## LOC123128206 – ADP/ATP translocase in Triticum aestivum

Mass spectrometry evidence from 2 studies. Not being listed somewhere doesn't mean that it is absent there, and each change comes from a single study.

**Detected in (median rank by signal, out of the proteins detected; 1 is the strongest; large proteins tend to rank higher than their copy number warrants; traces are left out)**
- root | #10 of 6100 (1 study)
- leaf | #400 of 4100 (1 study)

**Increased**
- drought (20% PEG-6000, 8 days) vs control [leaves of hydroponically grown wheat seedlings (cultivar Leningradskaya 6)]: 1.4-fold (n=3)